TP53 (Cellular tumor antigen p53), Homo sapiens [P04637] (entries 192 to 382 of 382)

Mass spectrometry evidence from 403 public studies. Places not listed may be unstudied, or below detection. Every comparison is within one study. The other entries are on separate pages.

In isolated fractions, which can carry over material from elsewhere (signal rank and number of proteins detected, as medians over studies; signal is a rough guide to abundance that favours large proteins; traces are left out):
MDA-MB-231 cells, nucleus [rank 1000 of 4600 (1 study)]
HEK293T cells, extracellular vesicles [rank 1100 of 4200 (1 study)]
HEK293T cells, REEP5-positive ER membrane vesicles [rank 1000 of 3700 (1 study)]
LAPC-4 cells, extracellular vesicles [rank 1500 of 5600 (1 study)]

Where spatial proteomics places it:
nucleus [NCI-H1568 cells, NCI-H1975 cells, NCI-H2009 cells, NCI-H727 cells, HEK293 cells]
nucleosol [HCC827 cells, MCF7 cells, NCI-H322 cells]

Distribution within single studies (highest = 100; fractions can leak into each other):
HCC70 cells 100, HCC1187 cells 80, BT-549 cells 64, HCC1954 cells 48, down to LCC2 cells 23
HCC1143 cells 100, HCC38 cells 55, SUM149PT cells 38, BT-20 cells 37, down to MCF7 cells 15
MDA-MB-468 cells 100, BT-549 cells 96, HCC2157 cells 78, MDA-MB-231 cells 75, down to HCC1599 cells 20
HT-29 cells 100, induced pluripotent stem cells 8, RKO cells 4
NB4 cells 100, SKM-1 cells 92, Mono-Mac-6 cells 39, Kasumi-1 cells 36, down to MV4-11 cells 1
SK-MEL-3 cells 100, G-361 cells 10, SK-MEL-1 cells 6, A375 cells 5, down to RPMI-7951 cells 1
ALL-PO cells 100, P12-ICHIKAWA cells 71, MOLT-17 cells 62, SEM cells 46, down to NALM-6 cells 6
SU.86.86 cells 100, COR-L24 cells 9, KYSE-270 cells 1
PNT2 cells membranes 100
HEK293T cells 100, U2OS cells 7, HCT116 cells 6, RPE1 cells 3
PH5CH hepatocytes 100, HLF cells 11, Huh7 cells 8, HLE cells 7, down to Hep3B cells 1
NCI-H1975 cells 100, A431 cells 22, NCI-H2030 cells 17, SK-MEL-2 cells 9, down to SK-MEL-147 cells 2
MIA PaCa-2 cells 100, SW1990 cells 57, PANC-1 cells 16, Panc 10.05 cells 1
HEK293 cells 100, RKO cells 1, MCF7 cells 1, U2OS cells 1, down to K562 cells 1
PH5CH cells 100, PH5CH-LTm cells 92, PH5CM-LTb1 cells 87, HLF cells 11, down to Hep3B cells 1
KURAMOCHI cells 100, NIH:OVCAR-3 cells 52, ES-2 cells 24, OVSAHO cells 10
MOLM-16 cells 100

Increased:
human A549 lung carcinoma cells (lysate) | actinomycin D + nutlin-3a vs untreated | quantified only in actinomycin D + nutlin-3a (n=3)
human A549 cells | NS1 G184R vs NS1 G184 virus (dsRNA-binding mutant, F103/M106 background) | 2.6x (n=6)
human A549 lung adenocarcinoma cells | bleomycin (60 ug/mL, 72 h) vs DMSO control | 2.7x (n=5)
human A549 cells | influenza A virus infection (18 h) vs mock | 1.9x (n=3)
human BT-549 breast cancer cells vs human MCF-10A breast epithelial cells | BT-549 triple-negative breast cancer cells vs non-tumorigenic MCF-10A cells | 9.7x (n=9)
cultured human cells (FamC set) | Torin plus ATR inhibitor vs Torin alone | 1.3x (n=4)
laser-microdissected epithelial cells from human fallopian tube lesions and high-grade serous carcinoma | STIL vs FOXJ1-negative epithelium | 3.8x (n=8)
laser-microdissected epithelial cells from human fallopian tube lesions and high-grade serous carcinoma | invasive carcinoma vs FOXJ1-negative epithelium | 3.2x (n=6)
human HAP1 cells | NAA35 knockout vs wild type | quantified only in NAA35 KO (n=4)
human HAP1 cells | NAA38 knockout vs wild type | quantified only in NAA38 KO (n=4)
crude chromatin fraction of human HEK293 cells | heat shock followed by recovery vs control | 1.6x (n=3)
human HEK293 wild-type cells | hypoxia (1% O2, 1 week) vs normoxia (21% O2) | 2x (n=3)
human HEK cells with inducible His-tagged SPG7 | doxycycline-induced SPG7 E409Q vs uninduced (DMSO) | 1.7x (n=5)
human HEK293T cells | NDUFS2 knockout vs wild type | 1.6x (n=3)
human HFFF-TERT fibroblasts | MG132 (from 2 h after infection) vs no MG132, in vaccinia virus infection at 12 h | 3x (n=3)
human HT-1080 fibrosarcoma cells | elesclomol with CuCl2 vs vehicle (DMSO) | 2.2x (n=3)
proliferative early-passage human IMR90 lung fibroblasts | Inflachromene (5 days) vs untreated | 1.9x (n=3)
proliferative early-passage human IMR90 lung fibroblasts | DMAG-17 (3 days) vs untreated | 3.5x (n=3)
proliferative early-passage human IMR90 lung fibroblasts | serum starvation (0.01% FBS, 1 day) vs complete medium | 1.5x (n=3)
proliferative early-passage human IMR90 lung fibroblasts | hydrogen peroxide (2 h, lysed 24 h later) vs untreated | 1.9x (n=3)
human IMR90 lung fibroblasts | 8 uM Bortezomib (4 h) vs untreated, proliferative cells | 3.7x (n=4)
human IMR90 lung fibroblasts | 8 uM Bortezomib (4 h) vs untreated, senescent cells | 2.9x (n=4)
day-12 induced neurons derived from human H9 embryonic stem cells | FAM134A/B/C, TEX264 and CCPG1 quintuple knockout vs wild type | 1.5x (n=3)
human LNCaP cells | compound T (48 h) vs DMSO | 1.7x (n=3)
early-stage non-small cell lung cancer tumours | large cell neuroendocrine carcinoma vs adenocarcinoma | 2.5x (n=10)
human MCF-7 breast cancer cells FACS-sorted from 3D spheroids | co-culture with neural progenitor cells vs spheroids alone | 1.3x (n=4)
human MDA-MB-231 triple-negative breast cancer cells | cisplatin-resistant vs cisplatin-sensitive | 2.2x (n=3)
human MDA-MB-231 breast cancer cells vs human MCF-10A breast epithelial cells | MDA-MB-231 triple-negative breast cancer cells vs non-tumorigenic MCF-10A cells | 7.8x (n=9)
human MDA-MB-231 triple-negative breast cancer cells | radioresistant vs parental (radiosensitive) | 1.7x (n=3)
Mel-167 circulating melanoma tumor cell line with doxycycline-inducible CTTN shRNA | doxycycline-induced CTTN knockdown vs uninduced | 7.4x (n=3)
human MV4-11 leukemia cells | PROTAC 43 (100 nM, 5 h) vs DMSO | 4.6x (n=4)
human MV4-11 leukemia cells | PROTAC 5a1 plus PROTAC 43 (100 nM each, 5 h) vs DMSO | 3.9x (n=4)
human MV4-11 leukemia cells | PROTAC 43 pretreatment vs DMSO pretreatment, both followed by a1dj (10 nM, 2 h) | 4.2x (n=4)
human MV4-11 leukemia cells | PROTAC 5a1 plus PROTAC 43 pretreatment vs DMSO pretreatment, both followed by a1dj (10 nM, 2 h) | 3.8x (n=4)
pancreatic cells differentiated in vitro from human embryonic stem cell line HUES8 | day 59 duct-like organoids vs day 13 pancreatic progenitors | 1.6x (n=3)
human PaTu-8988T pancreatic cancer cells | 5 uM brequinar (24 h) vs DMSO | 1.5x (n=3)
laser-microdissected cells from formalin-fixed prostate tissue of a patient with signet ring cell carcinoma | signet ring carcinoma cells vs non-cancerous epithelial cells | quantified only in signet ring cells (n=3)
human PSN1 pancreatic cancer cells | JNJ-64619178 plus indisulam (96 h) vs DMSO | 1.5x (n=8)
human RD embryonal rhabdomyosarcoma cells | STAU1 knockdown vs control | 1.7x (n=3)
human ReNcell neural stem cells differentiated into neurons | day 18 vs day 0 of neuronal induction, 3D culture | 1.9x (n=2)
human RS4;11 leukemia cells | 100 nM MDM404 (4 h) vs DMSO (24 h) | 3.1x (n=2)
human SW620 colorectal cancer cells | oxaliplatin vs untreated, both with OGT knockdown | 1.9x (n=3)
human SW620 colorectal adenocarcinoma cells vs human SW480 colorectal adenocarcinoma cells | SW620 vs SW480 cells | 1.7x (n=3)
human SW620 colorectal adenocarcinoma cells | Pladienolide B (1.5 nM, 48 h) vs untreated | 1.5x (n=3)
human U251 glioblastoma cells under continuous temozolomide treatment | temozolomide for 3 days vs untreated | 1.9x (n=5)
human U251 glioblastoma cells under continuous temozolomide treatment | temozolomide for 6 days vs untreated | 2.1x (n=5)
human U251 glioblastoma cells under continuous temozolomide treatment | temozolomide for 10 days vs untreated | 1.9x (n=5)
human U251 glioblastoma cells under continuous temozolomide treatment | temozolomide for 13 days vs untreated | 1.6x (n=5)
human U2OS osteosarcoma cells | Nutlin-3a (24 h) vs DMSO, in RFX7 knock-out cells | 2.9x (n=10)

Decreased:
human A549 lung epithelial cells | A. baumannii outer membrane vesicles (100 μg/ml, 3 h) vs PBS | 2x (n=5)
human Calu-3 cells | SARS-CoV-2 infection (24 h) vs mock | 2.3x (n=3)
cultured human cancer cells carrying mutant p53 R273H | p53 and p62 double knockdown vs control shRNA | 8.5x (n=2)
cultured human cells | STM METTL3 inhibitor vs DMSO | 1.5x (n=4)
human DU145 prostate cancer cells | menadione vs untreated | 1.5x (n=4)
embryoid bodies differentiated from human HS980 embryonic stem cells vs human HS980 embryonic stem cells | embryoid body differentiation vs undifferentiated stem cells | 1.7x (n=3)
patient-derived GNS166 glioma stem cells cultured as adherent neural stem cell cultures | 5 µM FRB44 vs untreated | 3.2x (n=4)
patient-derived GNS166 glioma stem cells cultured as adherent neural stem cell cultures | 5 µM FRB56 vs untreated | 4.5x (n=4)
human HCC827 lung adenocarcinoma cells | gefitinib-resistant HCC827/GR vs parental HCC827 | 1.9x (n=3)
human HCCLM3 hepatocellular carcinoma cells | TGFB1 (10 ng/mL, 48 h) vs untreated | quantified only in untreated (n=3)
cytosolic fraction of human HEK293 cells | MG132 vs untreated, in wild type | 1.9x (n=3)
mitochondria isolated from human HEK293 cells | GTPBP8 knockout vs wild type | 2.5x (n=3)
human HEK293 cells | COX6B1 knockout vs wild type | 3x (n=3)
human HEK293 cells | ATP5F1B knockout vs wild type | 1.5x (n=3)
human HEK293T cells | chronic heat stress 39 °C for 1 day vs 37 °C, wild type | 1.6x (n=3)
human HEK293T cells | chronic heat stress 39 °C for 4 days vs 37 °C, wild type | 3.1x (n=3)
human HEK293T cells | chronic heat stress 39 °C for 1 day vs 37 °C, Hsp90α knockout | 1.7x (n=3)
human HEK293T cells | chronic heat stress 39 °C for 4 days vs 37 °C, Hsp90α knockout | 3.7x (n=3); this study has 2 more such comparisons
human HFFF-TERT fibroblasts | vaccinia virus 6 h vs 18 h mock | 1.9x (n=3)
human HFFF-TERT fibroblasts | vaccinia virus 8 h vs 18 h mock | 2.3x (n=3)
human HFFF-TERT fibroblasts | vaccinia virus 12 h vs 18 h mock | 3.3x (n=3)
human HFFF-TERT fibroblasts | vaccinia virus 18 h vs 18 h mock | 3.8x (n=3)
human HFFF-TERT fibroblasts | vaccinia virus vs mock, both with AraC for 6 h | 1.4x (n=3)
human HMC3 microglial cells | narciclasine (24 h) vs DMSO | 1.8x (n=3)
human Huh7 hepatoma cells | MERS-CoV infection (24 h) vs mock | 1.7x (n=3)
human Huh7 hepatoma cells | 10 mM FAC with copper vs untreated | 1.5x (n=4)
human iPSC-derived cells carrying doxycycline-inducible NGN2, cultured feeder-free | day 7 of neuronal induction vs undifferentiated iPSCs | quantified only in iPSC (n=3)
human iPSC-derived cells carrying doxycycline-inducible NGN2, cultured feeder-free | day 14 of neuronal induction vs undifferentiated iPSCs | 2.4x (n=3)
human KOLF2.1J iPSCs differentiated into neurons in culture | day 10 of neuronal differentiation vs undifferentiated iPSCs | 2.8x (n=5)
human KOLF2.1J iPSCs differentiated into neurons in culture | day 14 of neuronal differentiation vs undifferentiated iPSCs | 3x (n=5)
human KOLF2.1J iPSCs differentiated into neurons in culture | day 21 of neuronal differentiation vs undifferentiated iPSCs | 2.9x (n=5)
human JMSU1 bladder cancer cells | erdafitinib-resistant vs parental | 1.8x (n=3)
human MDA-MB-231 breast cancer cells | palbociclib (7 days) vs DMSO, in serum-containing medium | 1.3x (n=2)
human MDA-MB-231 breast cancer cells | palbociclib (7 days) vs DMSO, serum-free medium for the last 24 h | 1.4x (n=3)
human MDA-MB-435 cells | CPYPP (10 µM, 24 h) vs untreated | 2.1x (n=2)
human MO3.13 oligodendroglial cell line | PMA vs untreated | 1.5x (n=3)
human OCI-Ly8 diffuse large B cell lymphoma cells | DOT1L inhibitor plus EZH2 inhibitor vs DMSO | 1.6x (n=4)
human pancreatic ductal adenocarcinoma cells | JWJ-01-306 (5 days) vs DMSO | 1.5x (n=3)
human RD-ES Ewing sarcoma cells with doxycycline-inducible EWSR1-FLI1 shRNA | doxycycline-induced EWSR1-FLI1 knockdown vs untreated | 1.6x (n=3)
human ReNcell neural stem cells differentiated into neurons | day 3 vs day 0 of neuronal induction, 2D culture | 2x (n=2)
human ReNcell neural stem cells differentiated into neurons | day 8 vs day 0 of neuronal induction, 2D culture | 1.5x (n=2)
human SK-N-BE2 neuroblastoma cells | VZV infection (48 h) vs uninfected | 1.8x (n=12)
patient-derived SU-DIPGXIII diffuse midline glioma cells | FB23-2 (8 µM, 24 h) vs DMSO | quantified only in DMSO control (n=3)
chromatin fraction of human U2OS cells | H2O2 (20 min) vs untreated | quantified only in untreated (n=4)
human VCaP prostate cancer cells after 2 days in hormone-deprived medium | 1 nM R1881 for 28 h vs DMSO | 2.2x (n=3)

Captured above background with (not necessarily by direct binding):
BioID streptavidin pull-downs of BirA*-GR from human Flp-In T-REx 293 cells vs streptavidin pull-downs of BirA* control from human Flp-In T-REx 293 cells | BirA*-GR pull-down vs BirA* alone, both with dexamethasone | 32x (n=2)
streptavidin pull-downs of BioID-labelled proteins from human Flp-In T-REx 293 cells | PIH1D1 BioID vs EGFP BioID, with FBS | 2.2x (n=3)
streptavidin pull-downs of BioID-labelled proteins from human Flp-In T-REx 293 cells | RPAP3 BioID vs EGFP BioID, with FBS | 2.1x (n=3)
streptavidin pull-downs of BioID-labelled proteins from human Flp-In T-REx 293 cells | RPAP3 BioID vs EGFP BioID, starvation | 2.2x (n=3)
streptavidin pull-downs of BioID-labelled proteins from human Flp-In T-REx 293 cells | UXT BioID vs EGFP BioID, with FBS | 5.4x (n=3)
streptavidin pull-downs of BioID-labelled proteins from human Flp-In T-REx 293 cells | UXT BioID vs EGFP BioID, starvation | 5.5x (n=3)
anti-FLAG pull-downs from doxycycline-induced human Flp-In T-REx 293 stable cell lines | FLAG-SMG5 pull-down vs FLAG control | quantified only in SMG5 bait (n=4)
anti-FLAG pull-downs from doxycycline-induced human Flp-In T-REx 293 stable cell lines | FLAG-SMG5 1-853 pull-down vs FLAG control | quantified only in SMG5 1-853 bait (n=4)
BioID proximity-labeling pull-downs from human Flp-In T-REx 293 cells | BirA-ADAR1 p150 EAA mutant vs BirA-GFP, both interferon alpha 2a treated | quantified only in p150 EAA IFN (n=3)
streptavidin pull-downs from human HCT116 cells | base-edited endogenous p53-BirA* fusion vs uncut T2A-BirA* cells (no guide RNA) | 11x (n=3)
immunoprecipitates from human HCT116 cells | anti-HUWE1 pull-down vs IgG control, in parental cells | 3.7x (n=3)
immunoprecipitates from human HCT116 cells | anti-HUWE1 pull-down vs IgG control, in HUWE1-WT cells | 6.1x (n=3)
anti-HA pull-downs from human HEK293 cells | wild-type HA-N-MYC pull-down vs control pull-down | 2.8x (n=2)
anti-HA pull-downs from human HEK293 cells | P44L HA-N-MYC pull-down vs control pull-down | 3.3x (n=2)
streptavidin pull-downs of biotinylated proteins from human HEK293 Flp-In T-REx cells | BioID2-RPA3 pull-down vs parental cells without bait, untreated | quantified only in RPA3 untreated (n=3)
GFP-Trap pull-downs from nuclear-enriched extracts of human HEK293 Flp-In T-REx cells | eGFP-FAN1 pull-down vs parental cells without GFP-FAN1 | 2.6x (n=4)
endogenous immunopurifications from human HEK293A cells | YAP1 antibody IP in parental cells vs YAP1 antibody IP in YAP1 knockout cells | 2.5x (n=3)
pull-downs from the cytoplasmic fraction of DSP-crosslinked human HEK293-F cells | anti-CCT3 IP vs mock IgG IP, cytoplasmic fraction | 2x (n=4)
endogenous immunoprecipitations from human HEK293T cells | SETD1A IP vs IgG control IP | quantified only in SETD1A IP (n=3)
anti-FLAG pull-downs from human HEK293T cells | 3xFLAG-RRP1B pull-down vs empty FLAG vector, with non-targeting siRNA | 2.8x (n=3)
anti-GFP chromatin pull-downs from human HEK293T cells with doxycycline-induced GFP-tagged protein | ZBTB11-GFP pull-down vs GFP alone | quantified only in ZBTB11-GFP (n=2)
anti-GFP chromatin pull-downs from human HEK293T cells with doxycycline-induced GFP-tagged protein | ZBTB7A-GFP pull-down vs GFP alone | quantified only in ZBTB7A-GFP (n=2)
anti-GFP pull-downs from human HEK293T cells transiently expressing GFP-fusion proteins | GFP-TRIB3 pull-down vs GFP alone | 17x (n=3)
anti-GFP pull-downs from human HEK293T cells transiently expressing GFP-fusion proteins | GFP-TRIB3 C-terminal deletion pull-down vs GFP alone | 24x (n=3)
human 293T cells expressing APEX2 alone or APEX2-tagged ER exit site components | APEX2-SEC23B vs APEX2 alone, in TECPR2 mutant cells | 2x (n=4)
streptavidin pull-downs from human HEK293T cells | miniTurbo-CSNK1G1 (30 min biotin) vs miniTurbo-V5 alone (60 min biotin) | quantified only in CK1γ1 bait (n=3)
streptavidin pull-downs from human HEK293T cells | miniTurbo-CSNK1G2 (30 min biotin) vs miniTurbo-V5 alone (60 min biotin) | quantified only in CK1γ2 bait (n=3)
streptavidin pull-downs from human HEK293T cells | miniTurbo-CSNK1G3 (30 min biotin) vs miniTurbo-V5 alone (60 min biotin) | quantified only in CK1γ3 bait (n=3)
anti-FLAG pull-downs from human HEK293T cells co-expressing Tri1 residues 1-128-Strep | FLAG-TRAF7 WD40 pull-down vs empty FLAG vector, with Tri1 1-128-Strep co-expressed | quantified only in WD40 bait, Tri1 1-128 (n=3)
anti-GFP pull-downs from human HEK293T cells | GFP-PP1-NIPP1 pull-down vs GFP alone | quantified only in GFP-PP1-NIPP1 (n=3)
Strep-Tactin pull-downs from human HEK293T cells | AKAP2 pull-down vs empty vector pull-down | 2.6x (n=3)
anti-FLAG pull-downs from mitochondria of human HEK293T cells | TOMM22-FLAG pull-down vs empty vector pull-down | 2.1x (n=4)
anti-FLAG pull-downs from human HEK293T cells expressing dCas9 and a CXCR4-targeting gRNA | MCP-VIRF2-ICP4-11-MLLx3 pull-down vs unfused MCP pull-down | quantified only in VIRF2-ICP4-MLLx3 (n=4)
anti-GFP pull-downs from human HEK293T cells transfected with GFP constructs | BBS6-GFP pull-down vs GFP alone | 4.3x (n=4)
anti-TOPBP1 or control IgG pull-downs from human HEK293TN cells | anti-TOPBP1 pull-down vs control IgG pull-down | quantified only in TOPBP1 IP (n=9)
anti-p53 (DO1) RIME pull-downs from nuclei of human HepG2 cells | p53 pull-down vs IgG control, in starvation medium | quantified only in p53 starvation (n=3)
RIME pull-downs from human MCF7 cells | anti-ER pull-down vs rabbit IgG, both Nutlin-treated | 60x (n=4)
RIME pull-downs from human OCI-Ly7 lymphoma cells | anti-PCGF6 pull-down vs rabbit IgG, DMSO-treated cells | quantified only in PCGF6 DMSO (n=4)
streptavidin pull-downs from human U2OS Flp-In T-REx cells expressing TurboID fusions, induced with tetracycline for 24 h | TurboID-TAp53β pull-down vs TurboID alone | quantified only in TAp53β (n=3)
streptavidin pull-downs from human U2OS Flp-In T-REx cells expressing TurboID fusions, induced with tetracycline for 24 h | TurboID-TAp53γ pull-down vs TurboID alone | quantified only in TAp53γ (n=3)
streptavidin pull-downs from human U2OS Flp-In T-REx cells expressing TurboID fusions, induced with tetracycline for 24 h | TurboID-Δ133p53α pull-down vs TurboID alone | quantified only in Δ133p53α (n=3)
streptavidin pull-downs from human U2OS Flp-In T-REx cells expressing TurboID fusions, induced with tetracycline for 24 h | TurboID-Δ133p53β pull-down vs TurboID alone | quantified only in Δ133p53β (n=3)
streptavidin pull-downs from human U2OS Flp-In T-REx cells expressing TurboID fusions, induced with tetracycline for 24 h | TurboID-Δ40p53α pull-down vs TurboID alone | quantified only in Δ40p53α (n=3)
APEX2 proximity-labelling streptavidin pull-downs from human U2OS Flp-In T-REx cells expressing mitochondria-anchored FRB-FIS1 | APEX2-ULK1 wild type vs APEX2 alone, both tethered to mitochondria | 3.3x (n=3)

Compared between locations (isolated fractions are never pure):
Homo sapiens cultured cells | nucleus vs cytoplasm in mock-infected cells | 49x higher (n=4)
Homo sapiens | immortalized HCMEC/D3 cells vs primary HBMVEC | 33x higher (n=3)
Homo sapiens HEK293F cells | nuclear fraction vs cytoplasmic fraction | 6.6x higher (n=4)
Homo sapiens | HepG2 cells vs PH5CH hepatocytes | 110x lower (n=3)
Homo sapiens | HLE cells vs PH5CH hepatocytes | 14x lower (n=3)
Homo sapiens | HT-29 cells vs iPSCs | 13x higher (n=3)
Homo sapiens | hiPS cells vs HEK293 cells, both carrying inducible KRAB-dCas9 | 50x lower (n=3)
Homo sapiens | KURAMOCHI vs OVSAHO cells | 10x higher (n=6)
Homo sapiens | KURAMOCHI vs NIHOVCAR3 cells | 1.9x higher (n=6)

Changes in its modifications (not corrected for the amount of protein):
K120 acetylation (P04637): human HAP1 cells | MS-275 (3 µM, 24 h) vs untreated | 1.4x lower (n=3)
K120 acetylation (P04637): human HAP1 cells | HDAC3 knockout with catalytically inactive HDAC3 vs wild type | 1.4x higher (n=3)
K132 acetylation (P04637): human HAP1 cells | MS-275 (3 µM, 24 h) vs untreated | 1.5x lower (n=3)
K132 acetylation (P04637): human HAP1 cells | HDAC3 knockout with catalytically inactive HDAC3 vs wild type | 1.8x higher (n=3)
K305 acetylation (P04637): human HAP1 cells | MS-275 (3 µM, 6 h) vs untreated | 1.4x lower (n=3)
K305 acetylation (P04637): human HAP1 cells | MS-275 (3 µM, 24 h) vs untreated | 1.7x lower (n=3)
K357 ubiquitination (diGly remnant on lysine) (P04637): human SH-SY5Y cells | CCNF knockout vs wild type | 1.7x higher (n=4)
S15 phosphorylation (P04637): human MIA PaCa-2 cells | 10% serum (10 min) vs untreated | 9.4x lower (n=4)
S15 phosphorylation (P04637): human SU-DHL-4 cells | additional 10% serum (10 min) vs untreated | 21x higher (n=4)
S15 phosphorylation (P04637): human SW-480 colorectal adenocarcinoma cells | LB-100 (4 µM, 12 h) vs untreated | 2.7x higher (n=4)
S260 phosphorylation (P04637): human HaCaT cells | 10% serum (10 min) vs untreated | 28x higher (n=4)
S314 phosphorylation (P04637): human PANC-1 pancreatic carcinoma cells | vvDD-IL2 vaccinia virus infection vs mock | 1.4x higher (n=4)
S315 phosphorylation (P04637): human A549 cells | HBSS starvation (1 h) vs fed DMEM | 2.1x lower (n=6)
S315 phosphorylation (P04637): human HCT116 cells | Salmonella infection (30 min) vs uninfected | 2x lower (n=3)
S315 phosphorylation (P04637): human HCT116 cells | Salmonella infection for 2 h vs 30 min | 1.6x higher (n=3)
S315 phosphorylation (P04637): human MIA PaCa-2 pancreatic cancer cells | MRTX1257 (24 h) vs DMSO | 1.8x lower (n=4)
S315 phosphorylation (P04637): human OVCAR-8 ovarian cancer cells | brigatinib (2.5 µM, 24 h) vs untreated | 1.7x higher (n=3)
S315 phosphorylation (P04637): human retinal pigment epithelial cells | USP7 inhibitor (4 h) vs untreated | 1.4x higher (n=2)
S392 phosphorylation (P04637): human MM.1S multiple myeloma cells | 18 nM carfilzomib (24 h) vs DMSO | 8.5x higher (n=3)
S392 phosphorylation (P04637): human RPE-1 retinal pigment epithelial cells | DYRK1A(WT)-SFB overexpression vs parental | 1.4x higher (n=4)
S392 phosphorylation (P04637): human RPE-1 retinal pigment epithelial cells | kinase-dead DYRK1A(K188R)-SFB vs wild-type DYRK1A-SFB overexpression | 1.6x lower (n=4)